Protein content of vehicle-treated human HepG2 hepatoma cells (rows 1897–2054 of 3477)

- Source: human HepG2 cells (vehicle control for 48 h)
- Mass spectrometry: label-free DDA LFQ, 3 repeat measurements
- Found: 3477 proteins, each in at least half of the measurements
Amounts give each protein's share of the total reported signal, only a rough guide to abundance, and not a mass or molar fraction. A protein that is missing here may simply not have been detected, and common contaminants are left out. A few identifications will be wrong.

{"rank": 1897, "gene": "XPO7", "protein": "Exportin-7", "abundance (ppm)": 53}
{"rank": 1898, "gene": "POLDIP2", "protein": "Polymerase delta-interacting protein 2", "abundance (ppm)": 53}
{"rank": 1899, "gene": "ACOX1", "protein": "Peroxisomal acyl-coenzyme A oxidase 1", "abundance (ppm)": 53}
{"rank": 1900, "gene": "CD276", "protein": "CD276 antigen", "abundance (ppm)": 53}
{"rank": 1901, "gene": "MCM2", "protein": "DNA replication licensing factor MCM2", "abundance (ppm)": 53}
{"rank": 1902, "gene": "GLB1", "protein": "Beta-galactosidase", "abundance (ppm)": 53}
{"rank": 1903, "gene": "ERGIC3", "protein": "Endoplasmic reticulum-Golgi intermediate compartment protein 3", "abundance (ppm)": 53}
{"rank": 1904, "gene": "AGRN", "protein": "Agrin", "abundance (ppm)": 52}
{"rank": 1905, "gene": "PNPLA6", "protein": "Patatin-like phospholipase domain-containing protein 6", "abundance (ppm)": 52}
{"rank": 1906, "gene": "LRBA", "protein": "Lipopolysaccharide-responsive and beige-like anchor protein", "abundance (ppm)": 52}
{"rank": 1907, "gene": "CNPY3", "protein": "Protein canopy homolog 3", "abundance (ppm)": 52}
{"rank": 1908, "gene": "GSDME", "protein": "Gasdermin-E", "abundance (ppm)": 52}
{"rank": 1909, "gene": "KPNA1", "protein": "Importin subunit alpha-5", "abundance (ppm)": 52}
{"rank": 1910, "gene": "CSTF3", "protein": "Cleavage stimulation factor subunit 3", "abundance (ppm)": 52}
{"rank": 1911, "gene": "GNA13", "protein": "Guanine nucleotide-binding protein subunit alpha-13", "abundance (ppm)": 52}
{"rank": 1912, "gene": "HMGCL", "protein": "Hydroxymethylglutaryl-CoA lyase, mitochondrial", "abundance (ppm)": 52}
{"rank": 1913, "gene": "SHPK", "protein": "Sedoheptulokinase", "abundance (ppm)": 52}
{"rank": 1914, "gene": "TEX10", "protein": "Testis-expressed protein 10", "abundance (ppm)": 52}
{"rank": 1915, "gene": "ITCH", "protein": "E3 ubiquitin-protein ligase Itchy homolog", "abundance (ppm)": 52}
{"rank": 1916, "gene": "SH3GLB2", "protein": "Endophilin-B2", "abundance (ppm)": 52}
{"rank": 1917, "gene": "EIF2B1", "protein": "Translation initiation factor eIF2B subunit alpha", "abundance (ppm)": 52}
{"rank": 1918, "gene": "WDR77", "protein": "Methylosome protein WDR77", "abundance (ppm)": 52}
{"rank": 1919, "gene": "ADRM1", "protein": "Proteasomal ubiquitin receptor ADRM1", "abundance (ppm)": 51}
{"rank": 1920, "gene": "KLC2", "protein": "Kinesin light chain 2", "abundance (ppm)": 51}
{"rank": 1921, "gene": "PDPR", "protein": "Pyruvate dehydrogenase phosphatase regulatory subunit, mitochondrial", "abundance (ppm)": 51}
{"rank": 1922, "gene": "MYO18A", "protein": "Unconventional myosin-XVIIIa", "abundance (ppm)": 51}
{"rank": 1923, "gene": "SLC39A7", "protein": "Zinc transporter SLC39A7", "abundance (ppm)": 51}
{"rank": 1924, "gene": "MICAL2", "protein": "[F-actin]-monooxygenase MICAL2", "abundance (ppm)": 51}
{"rank": 1925, "gene": "GRWD1", "protein": "Glutamate-rich WD repeat-containing protein 1", "abundance (ppm)": 51}
{"rank": 1926, "gene": "UBE2D3", "protein": "Ubiquitin-conjugating enzyme E2 D3", "abundance (ppm)": 51}
{"rank": 1927, "gene": "GMPR2", "protein": "GMP reductase 2", "abundance (ppm)": 51}
{"rank": 1928, "gene": "SLC25A12", "protein": "Electrogenic aspartate/glutamate antiporter SLC25A12, mitochondrial", "abundance (ppm)": 51}
{"rank": 1929, "gene": "ARL6IP5", "protein": "PRA1 family protein 3", "abundance (ppm)": 51}
{"rank": 1930, "gene": "OSBPL3", "protein": "Oxysterol-binding protein-related protein 3", "abundance (ppm)": 51}
{"rank": 1931, "gene": "MRPL3", "protein": "Large ribosomal subunit protein uL3m", "abundance (ppm)": 51}
{"rank": 1932, "gene": "KPNA6", "protein": "Importin subunit alpha-7", "abundance (ppm)": 51}
{"rank": 1933, "gene": "ARHGAP17", "protein": "Rho GTPase-activating protein 17", "abundance (ppm)": 51}
{"rank": 1934, "gene": "EIF2B4", "protein": "Translation initiation factor eIF2B subunit delta", "abundance (ppm)": 51}
{"rank": 1935, "gene": "MCMBP", "protein": "Mini-chromosome maintenance complex-binding protein", "abundance (ppm)": 51}
{"rank": 1936, "gene": "SLK", "protein": "STE20-like serine/threonine-protein kinase", "abundance (ppm)": 51}
{"rank": 1937, "gene": "AP3S1", "protein": "AP-3 complex subunit sigma-1", "abundance (ppm)": 51}
{"rank": 1938, "gene": "TACC2", "protein": "Transforming acidic coiled-coil-containing protein 2", "abundance (ppm)": 51}
{"rank": 1939, "gene": "DYNLRB1", "protein": "Dynein light chain roadblock-type 1", "abundance (ppm)": 50}
{"rank": 1940, "gene": "GCLM", "protein": "Glutamate--cysteine ligase regulatory subunit", "abundance (ppm)": 50}
{"rank": 1941, "gene": "MRPL37", "protein": "Large ribosomal subunit protein mL37", "abundance (ppm)": 50}
{"rank": 1942, "gene": "VCAN", "protein": "Versican core protein", "abundance (ppm)": 50}
{"rank": 1943, "gene": "ECI2", "protein": "Enoyl-CoA delta isomerase 2", "abundance (ppm)": 50}
{"rank": 1944, "gene": "PRKAG1", "protein": "5'-AMP-activated protein kinase subunit gamma-1", "abundance (ppm)": 50}
{"rank": 1945, "gene": "NUFIP2", "protein": "FMR1-interacting protein NUFIP2", "abundance (ppm)": 50}
{"rank": 1946, "gene": "RAB32", "protein": "Ras-related protein Rab-32", "abundance (ppm)": 50}
{"rank": 1947, "gene": "RBM28", "protein": "RNA-binding protein 28", "abundance (ppm)": 50}
{"rank": 1948, "gene": "LAMA5", "protein": "Laminin subunit alpha-5", "abundance (ppm)": 50}
{"rank": 1949, "gene": "EIF2B3", "protein": "Translation initiation factor eIF2B subunit gamma", "abundance (ppm)": 50}
{"rank": 1950, "gene": "TUBGCP2", "protein": "Gamma-tubulin complex component 2", "abundance (ppm)": 50}
{"rank": 1951, "gene": "PPP1R2/PPP1R2B", "protein": "Protein phosphatase inhibitor 2", "abundance (ppm)": 50}
{"rank": 1952, "gene": "YBX3", "protein": "Y-box-binding protein 3", "abundance (ppm)": 50}
{"rank": 1953, "gene": "PPIH", "protein": "Peptidyl-prolyl cis-trans isomerase H", "abundance (ppm)": 50}
{"rank": 1954, "gene": "DUSP3", "protein": "Dual specificity protein phosphatase 3", "abundance (ppm)": 49}
{"rank": 1955, "gene": "EIF2B5", "protein": "Translation initiation factor eIF2B subunit epsilon", "abundance (ppm)": 49}
{"rank": 1956, "gene": "RANBP3", "protein": "Ran-binding protein 3", "abundance (ppm)": 49}
{"rank": 1957, "gene": "BCKDHA", "protein": "2-oxoisovalerate dehydrogenase subunit alpha, mitochondrial", "abundance (ppm)": 49}
{"rank": 1958, "gene": "IKBIP", "protein": "Inhibitor of nuclear factor kappa-B kinase-interacting protein", "abundance (ppm)": 49}
{"rank": 1959, "gene": "VPS4A", "protein": "Vacuolar protein sorting-associated protein 4A", "abundance (ppm)": 49}
{"rank": 1960, "gene": "NTMT1", "protein": "N-terminal Xaa-Pro-Lys N-methyltransferase 1", "abundance (ppm)": 49}
{"rank": 1961, "gene": "NUP107", "protein": "Nuclear pore complex protein Nup107", "abundance (ppm)": 49}
{"rank": 1962, "gene": "ATP6V1E1", "protein": "V-type proton ATPase subunit E 1", "abundance (ppm)": 49}
{"rank": 1963, "gene": "WDFY1", "protein": "WD repeat and FYVE domain-containing protein 1", "abundance (ppm)": 49}
{"rank": 1964, "gene": "RNF214", "protein": "RING finger protein 214", "abundance (ppm)": 49}
{"rank": 1965, "gene": "PRPF4", "protein": "U4/U6 small nuclear ribonucleoprotein Prp4", "abundance (ppm)": 49}
{"rank": 1966, "gene": "GABARAP", "protein": "GABA type A receptor-associated protein", "abundance (ppm)": 49}
{"rank": 1967, "gene": "CLUH", "protein": "Clustered mitochondria protein homolog", "abundance (ppm)": 49}
{"rank": 1968, "gene": "MARCHF5", "protein": "E3 ubiquitin-protein ligase MARCHF5", "abundance (ppm)": 49}
{"rank": 1969, "gene": "ND4", "protein": "NADH-ubiquinone oxidoreductase chain 4", "abundance (ppm)": 49}
{"rank": 1970, "gene": "SF3B6", "protein": "Splicing factor 3B subunit 6", "abundance (ppm)": 49}
{"rank": 1971, "gene": "STOM", "protein": "Stomatin", "abundance (ppm)": 49}
{"rank": 1972, "gene": "FAF1", "protein": "FAS-associated factor 1", "abundance (ppm)": 48}
{"rank": 1973, "gene": "SLFN5", "protein": "Schlafen family member 5", "abundance (ppm)": 48}
{"rank": 1974, "gene": "PREB", "protein": "Guanine nucleotide-exchange factor SEC12", "abundance (ppm)": 48}
{"rank": 1975, "gene": "GIT1", "protein": "ARF GTPase-activating protein GIT1", "abundance (ppm)": 48}
{"rank": 1976, "gene": "EIF3G", "protein": "Eukaryotic translation initiation factor 3 subunit G", "abundance (ppm)": 48}
{"rank": 1977, "gene": "SLC16A1", "protein": "Monocarboxylate transporter 1", "abundance (ppm)": 48}
{"rank": 1978, "gene": "ECHDC1", "protein": "Ethylmalonyl-CoA decarboxylase", "abundance (ppm)": 48}
{"rank": 1979, "gene": "THOC3", "protein": "THO complex subunit 3", "abundance (ppm)": 48}
{"rank": 1980, "gene": "CSNK1A1", "protein": "Casein kinase I isoform alpha", "abundance (ppm)": 48}
{"rank": 1981, "gene": "IRF2BPL", "protein": "Probable E3 ubiquitin-protein ligase IRF2BPL", "abundance (ppm)": 48}
{"rank": 1982, "gene": "DDX10", "protein": "Probable ATP-dependent RNA helicase DDX10", "abundance (ppm)": 48}
{"rank": 1983, "gene": "MAVS", "protein": "Mitochondrial antiviral-signaling protein", "abundance (ppm)": 48}
{"rank": 1984, "gene": "MRPL1", "protein": "Large ribosomal subunit protein uL1m", "abundance (ppm)": 48}
{"rank": 1985, "gene": "SLC25A22", "protein": "Mitochondrial glutamate carrier 1", "abundance (ppm)": 48}
{"rank": 1986, "gene": "MTHFD2", "protein": "Bifunctional methylenetetrahydrofolate dehydrogenase/cyclohydrolase, mitochondrial", "abundance (ppm)": 48}
{"rank": 1987, "gene": "NME3", "protein": "Nucleoside diphosphate kinase 3", "abundance (ppm)": 48}
{"rank": 1988, "gene": "PDE12", "protein": "2',5'-phosphodiesterase 12", "abundance (ppm)": 48}
{"rank": 1989, "gene": "ERLIN2", "protein": "Erlin-2", "abundance (ppm)": 47}
{"rank": 1990, "gene": "TM9SF1", "protein": "Transmembrane 9 superfamily member 1", "abundance (ppm)": 47}
{"rank": 1991, "gene": "MYO1B", "protein": "Unconventional myosin-Ib", "abundance (ppm)": 47}
{"rank": 1992, "gene": "DYNLL1", "protein": "Dynein light chain 1, cytoplasmic", "abundance (ppm)": 47}
{"rank": 1993, "gene": "ARMCX3", "protein": "Armadillo repeat-containing X-linked protein 3", "abundance (ppm)": 47}
{"rank": 1994, "gene": "PXN", "protein": "Paxillin", "abundance (ppm)": 47}
{"rank": 1995, "gene": "AAMDC", "protein": "Mth938 domain-containing protein", "abundance (ppm)": 47}
{"rank": 1996, "gene": "ADGRE5", "protein": "Adhesion G protein-coupled receptor E5", "abundance (ppm)": 47}
{"rank": 1997, "gene": "RMDN3", "protein": "Regulator of microtubule dynamics protein 3", "abundance (ppm)": 47}
{"rank": 1998, "gene": "VPS16", "protein": "Vacuolar protein sorting-associated protein 16 homolog", "abundance (ppm)": 47}
{"rank": 1999, "gene": "BCL2L13", "protein": "Bcl-2-like protein 13", "abundance (ppm)": 47}
{"rank": 2000, "gene": "FECH", "protein": "Ferrochelatase, mitochondrial", "abundance (ppm)": 47}
{"rank": 2001, "gene": "PTPRA", "protein": "Receptor-type tyrosine-protein phosphatase alpha", "abundance (ppm)": 47}
{"rank": 2002, "gene": "LRRFIP2", "protein": "Leucine-rich repeat flightless-interacting protein 2", "abundance (ppm)": 47}
{"rank": 2003, "gene": "RAB13", "protein": "Ras-related protein Rab-13", "abundance (ppm)": 47}
{"rank": 2004, "gene": "PRKAA1", "protein": "5'-AMP-activated protein kinase catalytic subunit alpha-1", "abundance (ppm)": 47}
{"rank": 2005, "gene": "RAB3GAP1", "protein": "Rab3 GTPase-activating protein catalytic subunit", "abundance (ppm)": 47}
{"rank": 2006, "gene": "MRPL13", "protein": "Large ribosomal subunit protein uL13m", "abundance (ppm)": 46}
{"rank": 2007, "gene": "NUP88", "protein": "Nuclear pore complex protein Nup88", "abundance (ppm)": 46}
{"rank": 2008, "gene": "NAT10", "protein": "RNA cytidine acetyltransferase", "abundance (ppm)": 46}
{"rank": 2009, "gene": "ACSF2", "protein": "Medium-chain acyl-CoA ligase ACSF2, mitochondrial", "abundance (ppm)": 46}
{"rank": 2010, "gene": "RPAP3", "protein": "RNA polymerase II-associated protein 3", "abundance (ppm)": 46}
{"rank": 2011, "gene": "CLNS1A", "protein": "Methylosome subunit pICln", "abundance (ppm)": 46}
{"rank": 2012, "gene": "CDK11B", "protein": "Cyclin-dependent kinase 11B", "abundance (ppm)": 46}
{"rank": 2013, "gene": "GNL3", "protein": "Guanine nucleotide-binding protein-like 3", "abundance (ppm)": 46}
{"rank": 2014, "gene": "DDX18", "protein": "ATP-dependent RNA helicase DDX18", "abundance (ppm)": 46}
{"rank": 2015, "gene": "SLC1A5", "protein": "Neutral amino acid transporter B(0)", "abundance (ppm)": 46}
{"rank": 2016, "gene": "EIF3I", "protein": "Eukaryotic translation initiation factor 3 subunit I", "abundance (ppm)": 46}
{"rank": 2017, "gene": "CHMP1A", "protein": "Charged multivesicular body protein 1a", "abundance (ppm)": 46}
{"rank": 2018, "gene": "DCAF8", "protein": "DDB1- and CUL4-associated factor 8", "abundance (ppm)": 46}
{"rank": 2019, "gene": "RAB35", "protein": "Ras-related protein Rab-35", "abundance (ppm)": 46}
{"rank": 2020, "gene": "PSMB9", "protein": "Proteasome subunit beta", "abundance (ppm)": 46}
{"rank": 2021, "gene": "HMGN2", "protein": "Non-histone chromosomal protein HMG-17", "abundance (ppm)": 46}
{"rank": 2022, "gene": "COPS7A", "protein": "COP9 signalosome complex subunit 7a", "abundance (ppm)": 46}
{"rank": 2023, "gene": "ATP6V1C1", "protein": "V-type proton ATPase subunit C 1", "abundance (ppm)": 46}
{"rank": 2024, "gene": "PPP1R14B", "protein": "Protein phosphatase 1 regulatory subunit 14B", "abundance (ppm)": 46}
{"rank": 2025, "gene": "BAG2", "protein": "BAG family molecular chaperone regulator 2", "abundance (ppm)": 46}
{"rank": 2026, "gene": "PLEKHA5", "protein": "Pleckstrin homology domain-containing family A member 5", "abundance (ppm)": 46}
{"rank": 2027, "gene": "SON", "protein": "Protein SON", "abundance (ppm)": 46}
{"rank": 2028, "gene": "RHOT2", "protein": "Mitochondrial Rho GTPase 2", "abundance (ppm)": 45}
{"rank": 2029, "gene": "LAMTOR1", "protein": "Ragulator complex protein LAMTOR1", "abundance (ppm)": 45}
{"rank": 2030, "gene": "SAR1B", "protein": "Small COPII coat GTPase SAR1B", "abundance (ppm)": 45}
{"rank": 2031, "gene": "TCEAL3/TCEAL5", "protein": "Transcription elongation factor A protein-like 3", "abundance (ppm)": 45}
{"rank": 2032, "gene": "PRPSAP2", "protein": "Phosphoribosyl pyrophosphate synthase-associated protein 2", "abundance (ppm)": 45}
{"rank": 2033, "gene": "AP3M1", "protein": "AP-3 complex subunit mu-1", "abundance (ppm)": 45}
{"rank": 2034, "gene": "EXOSC6", "protein": "Exosome complex component MTR3", "abundance (ppm)": 45}
{"rank": 2035, "gene": "ATG3", "protein": "Ubiquitin-like-conjugating enzyme ATG3", "abundance (ppm)": 45}
{"rank": 2036, "gene": "RALA", "protein": "Ras-related protein Ral-A", "abundance (ppm)": 45}
{"rank": 2037, "gene": "TMEM33", "protein": "Transmembrane protein 33", "abundance (ppm)": 45}
{"rank": 2038, "gene": "HIKESHI", "protein": "Protein Hikeshi", "abundance (ppm)": 45}
{"rank": 2039, "gene": "FIS1", "protein": "Mitochondrial fission 1 protein", "abundance (ppm)": 45}
{"rank": 2040, "gene": "RUFY1", "protein": "RUN and FYVE domain-containing protein 1", "abundance (ppm)": 45}
{"rank": 2041, "gene": "GNAQ", "protein": "Guanine nucleotide-binding protein G(q) subunit alpha", "abundance (ppm)": 45}
{"rank": 2042, "gene": "ALG5", "protein": "Dolichyl-phosphate beta-glucosyltransferase", "abundance (ppm)": 45}
{"rank": 2043, "gene": "LSM12", "protein": "Protein LSM12", "abundance (ppm)": 45}
{"rank": 2044, "gene": "ABR", "protein": "Active breakpoint cluster region-related protein", "abundance (ppm)": 45}
{"rank": 2045, "gene": "LIMA1", "protein": "LIM domain and actin-binding protein 1", "abundance (ppm)": 45}
{"rank": 2046, "gene": "WDR55", "protein": "WD repeat-containing protein 55", "abundance (ppm)": 45}
{"rank": 2047, "gene": "UBE3C", "protein": "Ubiquitin-protein ligase E3C", "abundance (ppm)": 45}
{"rank": 2048, "gene": "NEU1", "protein": "Sialidase-1", "abundance (ppm)": 45}
{"rank": 2049, "gene": "THOC6", "protein": "THO complex subunit 6", "abundance (ppm)": 45}
{"rank": 2050, "gene": "RELCH", "protein": "RAB11-binding protein RELCH", "abundance (ppm)": 45}
{"rank": 2051, "gene": "ALDH3A2", "protein": "Aldehyde dehydrogenase family 3 member A2", "abundance (ppm)": 44}
{"rank": 2052, "gene": "ILVBL", "protein": "2-hydroxyacyl-CoA lyase 2", "abundance (ppm)": 44}
{"rank": 2053, "gene": "LZTFL1", "protein": "Leucine zipper transcription factor-like protein 1", "abundance (ppm)": 44}
{"rank": 2054, "gene": "TGFB1I1", "protein": "Transforming growth factor beta-1-induced transcript 1 protein", "abundance (ppm)": 44}